# I79_008099, tRNA (cytosine(34)-C(5))-methyltransferase in Cricetulus griseus

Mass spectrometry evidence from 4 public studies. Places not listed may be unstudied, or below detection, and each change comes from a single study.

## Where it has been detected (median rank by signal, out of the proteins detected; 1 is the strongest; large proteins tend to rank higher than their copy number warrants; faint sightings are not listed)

- CHO-K1 cells: #440 of 4400 (3 studies, 370 to 550)
- CHO-K1GS cells: #1200 of 4700 (1 study)

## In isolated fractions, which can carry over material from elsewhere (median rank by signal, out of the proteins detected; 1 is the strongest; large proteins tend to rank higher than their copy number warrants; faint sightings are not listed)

- CHO cells, subcellular fractions pooled: #880 of 4600 (1 study)